# Homo sapiens IGH@ protein (IGH@)

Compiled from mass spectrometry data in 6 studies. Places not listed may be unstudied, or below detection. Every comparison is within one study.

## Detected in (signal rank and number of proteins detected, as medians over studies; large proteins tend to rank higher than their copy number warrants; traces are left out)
- municipal wastewater influent (microbial community with Homo sapiens) — rank 15 of 9000 (1 study)
- breast — rank 950 of 7300 (1 study)
- interventricular septum — rank 2500 of 5400 (1 study)
- craniopharyngioma — rank 2600 of 5300 (1 study)
- colon mucosa — rank 2100 of 3300 (1 study)

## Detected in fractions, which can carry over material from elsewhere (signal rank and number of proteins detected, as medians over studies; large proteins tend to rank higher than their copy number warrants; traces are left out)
- breast milk, milk serum — rank 30 of 200 (1 study)

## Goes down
- triple-negative breast tumor vs matched adjacent non-tumor tissue, in surgically resected breast tissue from patients with triple-negative breast cancer: 7.3-fold (n=9)